# Homo sapiens DNAJC16, DnaJ homolog subfamily C member 16 (entries 1 to 157 of 314)

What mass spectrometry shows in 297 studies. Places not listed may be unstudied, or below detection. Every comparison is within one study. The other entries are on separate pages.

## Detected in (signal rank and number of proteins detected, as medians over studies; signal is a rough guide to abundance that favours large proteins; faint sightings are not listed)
- SCaBER cells	#420 of 5400 (1 study)
- brain microvascular endothelial cells	#980 of 4900 (3 studies, 630 to 3800)
- Merkel cell carcinoma xenograft tumor (Homo sapiens with Mus musculus)	#1700 of 11000 (1 study)
- embryoid bodies	#2000 of 9500 (1 study)
- renal proximal tubular epithelial cells (Homo sapiens with BK polyomavirus)	#1900 of 7500 (1 study)
- D283 Med cells	#2200 of 9600 (1 study)
- renal proximal tubular epithelial cells	#2000 of 7500 (1 study)
- proximal tubular epithelial cells	#1900 of 6400 (1 study)
- urothelial cells (Homo sapiens with BK polyomavirus)	#2200 of 7500 (1 study)
- urothelial cells	#2200 of 7500 (1 study)
- SW620 cells	#2100 of 6800 (1 study)
- fibroblasts (Homo sapiens with Human betaherpesvirus 5)	#2100 of 6900 (1 study)
- cardiac microtissues	#1400 of 2800 (1 study)
- K029A cells	#2300 of 6600 (1 study)
- OV231 cells	#2400 of 7200 (1 study)
- OECM-1 cells	#2300 of 6700 (1 study)
- blastocyst	#2200 of 5800 (1 study)
- prefrontal cortex	#2700 of 8500 (1 study)
- VL-17A cells	#2300 of 6100 (1 study)
- T-REx-293 cells	#2800 of 8900 (1 study)
- Huh7 cells (Homo sapiens with Severe acute respiratory syndrome coronavirus 2)	#2600 of 7600 (1 study)
- KM12C cells	#2600 of 6800 (1 study)
- HFFF2 cells (Homo sapiens with Human betaherpesvirus 5)	#2600 of 6800 (1 study)
- HT-1080 cells	#3000 of 8500 (2 studies, 2700 to 3200)
- KM12SM cells	#2600 of 6700 (1 study)
- iPSC-derived endothelial cells	#2600 of 6700 (1 study)
- Huh7 cells	#2900 of 7900 (6 studies, 630 to 5100)
- N/TERT-1 keratinocytes	#2700 of 6900 (1 study)
- kidney tubular epithelial cells	#3100 of 9200 (1 study)
- OVCAR-3 cells	#3100 of 8700 (2 studies, 1900 to 4300)
- dermal microvascular endothelial cells	#2600 of 6500 (1 study)
- SaOS-2 cells	#2800 of 7000 (1 study)
- valve interstitial cells	#2900 of 7600 (1 study)
- articular chondrocytes	#2900 of 7200 (1 study)
- skeletal muscle fibers	#1900 of 3200 (1 study)
- iPSC-derived neural cells	#3100 of 8300 (1 study)
- cholangiocytes	#3000 of 7500 (1 study)
- lung tumor	#2800 of 6800 (2 studies, 2500 to 3200)
- limbal epithelial stem cells	#2200 of 4100 (1 study)
- Huh7 cells (Homo sapiens with SARS coronavirus)	#2800 of 6500 (1 study)
- Hs 578T cells	#2700 of 5800 (1 study)
- ARPE-19 cells	#2900 of 6600 (2 studies, 2700 to 3100)
- bone marrow mesenchymal stem cells	#2600 of 5500 (2 studies, 2100 to 3100)
- GP2d cells	#2800 of 6200 (1 study)
- astrocytes	#2700 of 5600 (1 study)
- giant cell tumor of bone cells	#3100 of 7000 (1 study)
- HFFF-TERT fibroblasts (Homo sapiens with Human betaherpesvirus 5)	#3300 of 7800 (1 study)
- KM12L4a cells	#2800 of 5600 (1 study)
- granulosa cells	#2700 of 5200 (2 studies, 2200 to 3200)
- osteosarcoma cells	#3200 of 7100 (1 study)
- hepatic stellate cells	#3100 of 6400 (1 study)
- astrocytes (Homo sapiens with Severe acute respiratory syndrome coronavirus 2)	#2900 of 5600 (1 study)
- HAP1 cells	#3300 of 7200 (3 studies, 2500 to 5100)
- astrocytes (Homo sapiens with Human immunodeficiency virus 1 with Severe acute respiratory syndrome coronavirus 2)	#2900 of 5600 (1 study)
- tumor pericytes	#2900 of 5600 (1 study)
- HCT-15 cells	#2800 of 5400 (1 study)
- iPSC-derived cardiomyocytes	#4100 of 11000 (1 study)
- foreskin fibroblasts	#3700 of 9000 (1 study)
- fibroblasts (Homo sapiens with human cytomegalovirus)	#3200 of 6600 (1 study)
- 22Rv1 cells	#3400 of 7300 (1 study)
- retinal pigment epithelium	#3300 of 7100 (1 study)
- Huh7 cells (Homo sapiens with MERS coronavirus)	#3300 of 6900 (1 study)
- 293T cells	#3400 of 7600 (1 study)
- iPSC-derived cardioids	#2700 of 4600 (1 study)
- SK-MEL-28 cells	#3300 of 7000 (2 studies, 2000 to 4600)
- liver	#2900 of 5300 (3 studies, 2700 to 4900)
- 293T cells (Homo sapiens with Severe acute respiratory syndrome coronavirus 2)	#3500 of 7600 (1 study)
- THP-1 macrophages	#3200 of 6300 (2 studies, 2900 to 3500)
- KYSE-270 cells	#3700 of 8300 (1 study)
- HFFF-TERT fibroblasts	#3400 of 6900 (2 studies, 3200 to 3500)
- lymphoma cell lines	#3900 of 9100 (1 study)
- Flp-In T-REx 293 cells	#3700 of 8300 (1 study)
- TIG-3 cells	#3300 of 6700 (1 study)
- patient-derived tumoroids	#3300 of 6600 (1 study)
- HFFF-TERT fibroblasts (Homo sapiens with Vaccinia virus)	#3400 of 6900 (2 studies, 3300 to 3600)
- adrenal gland	#3300 of 6300 (1 study)
- BT-20 cells	#3700 of 8100 (1 study)
- LNCaP AI cells	#3400 of 6700 (1 study)
- LS180 cells	#4300 of 11000 (1 study)
- RD cells	#3700 of 7700 (2 studies, 2600 to 4800)
- HFFF2 cells	#3400 of 6700 (1 study)
- neural stem cells	#3800 of 8400 (2 studies, 3700 to 3900)
- MEL202 R625G-DEG cells	#3800 of 7900 (1 study)
- blood platelets	#2700 of 4100 (1 study)
- bile duct	#2900 of 4600 (1 study)
- mesenchymal stem cells	#3400 of 6300 (1 study)
- pericytes	#3400 of 6500 (1 study)
- induced pluripotent stem cells	#3800 of 7800 (9 studies, middle half 3400 to 4500)
- HFF-1 cells (Homo sapiens with Human betaherpesvirus 5)	#3000 of 5100 (1 study)
- PEO1 cells	#3400 of 6300 (1 study)
- MCF10A cells	#3800 of 7800 (2 studies, 2400 to 5200)
- RH36 cells	#2800 of 4300 (1 study)
- THP-1 macrophages (Homo sapiens with Vaccinia virus)	#3700 of 7200 (1 study)
- Caco-2 cells	#3600 of 7100 (2 studies, 3000 to 4300)
- hepatocytes	#3100 of 5100 (1 study)
- pericytes (Homo sapiens with Human immunodeficiency virus 1 with Severe acute respiratory syndrome coronavirus 2)	#3500 of 6500 (1 study)
- HaCaT cells (Homo sapiens with Human alphaherpesvirus 1)	#3300 of 5800 (1 study)
- cancer cell lines	#3600 of 6600 (1 study)
- Calu-3 cells	#3800 of 7400 (1 study)
- osteoblasts	#3700 of 7100 (1 study)
- umbilical vein endothelial cells	#3400 of 5900 (2 studies, 3200 to 3600)
- pericytes (Homo sapiens with Severe acute respiratory syndrome coronavirus 2)	#3600 of 6500 (1 study)
- A375 cells	#3800 of 7500 (2 studies, 3600 to 4100)
- MDA-MB-231 cells	#3700 of 7000 (7 studies, 2800 to 5800)
- AGS cells	#3200 of 5200 (2 studies)
- HFFF-TERT fibroblasts (Homo sapiens with human cytomegalovirus)	#3800 of 7300 (1 study)
- pluripotent stem cells	#3400 of 5600 (1 study)
- T-ALL cells	#3900 of 7500 (1 study)
- cultured cancer cells	#4100 of 8300 (1 study)
- HCT116 cells	#3700 of 6700 (12 studies, middle half 3400 to 4200)
- AML cells	#3400 of 5700 (1 study)
- GAMG cells	#3800 of 7000 (2 studies, 3400 to 4200)
- trophectoderm-like cells	#4200 of 8600 (1 study)
- hTERT RPE-1 cells	#4000 of 7800 (2 studies, 3700 to 4400)
- CD4+ T cells	#4000 of 7700 (1 study)
- liver sinusoidal endothelial cells	#3800 of 6800 (1 study)
- A549 cells (Homo sapiens with Influenza A virus)	#4300 of 8600 (1 study)
- blood outgrowth endothelial cells	#4300 of 8300 (1 study)
- peripheral blood mononuclear cells	#3700 of 6300 (1 study)
- BLM cells	#4100 of 7700 (1 study)
- MelJuSo cells	#3800 of 6700 (1 study)
- induced neurons	#4100 of 7600 (3 studies, 3000 to 4200)
- dentate gyrus	#3300 of 4900 (1 study)
- mesangial cells	#3900 of 6800 (1 study)
- NALM-6 cells	#4300 of 8100 (1 study)
- intestinal epithelial cell monolayers	#3500 of 5500 (1 study)
- BT-549 cells	#4100 of 7200 (2 studies, 3700 to 4400)
- Panc-1 cells	#3900 of 6600 (5 studies, 190 to 4800)
- embryonic stem cells	#4300 of 8100 (4 studies, 2900 to 5000)
- LPS141 cells	#4400 of 8200 (1 study)
- A549 cells	#4200 of 7500 (10 studies, middle half 3300 to 5200)
- iPSC-derived macrophages	#4600 of 9100 (1 study)
- SU.86.86 cells	#4300 of 7900 (1 study)
- prostate cancer cells	#4800 of 9600 (1 study)
- HEK293T cells	#4300 of 7500 (6 studies, 2700 to 6300)
- SNU-C5 cells (Homo sapiens with Escherichia coli)	#4700 of 9100 (1 study)
- SNU-C5 cells	#4400 of 8000 (1 study)
- fibroblasts	#4200 of 7300 (3 studies, 2100 to 4300)
- HEK293 cells	#4400 of 7800 (10 studies, middle half 3600 to 5600)
- induced hepatocytes	#3800 of 5900 (1 study)
- RKO cells	#4000 of 6500 (2 studies, 3900 to 4000)
- anterior lens capsule	#3700 of 5500 (1 study)
- Calu-3 cells (Homo sapiens with Severe acute respiratory syndrome coronavirus 2)	#4300 of 7400 (2 studies, 4100 to 4500)
- stem cell-derived cerebral organoids	#3700 of 5600 (1 study)
- iPSC-derived neuronal cells	#4400 of 7600 (1 study)
- HepG2 cells	#4500 of 8000 (10 studies, middle half 3600 to 4700)
- HaCaT cells	#4600 of 8400 (3 studies, 3500 to 5500)
- LM2 cells	#4300 of 7400 (1 study)
- HPAC cells	#4000 of 6100 (1 study)
- JJN-3 cells	#4600 of 8400 (1 study)
- iPSC-derived neurons	#4400 of 7500 (4 studies, 3200 to 4700)
- cancer-associated fibroblasts	#4100 of 6700 (2 studies, 3400 to 4900)
- pancreatic tumor	#4400 of 7600 (1 study)
- LNCaP cells	#4400 of 7600 (2 studies, 3700 to 5200)
- liver endothelial cells	#4700 of 8400 (1 study)
- white matter	#4200 of 6900 (1 study)
- Caco-2 cells (Homo sapiens with Severe acute respiratory syndrome coronavirus 2)	#4400 of 7400 (1 study)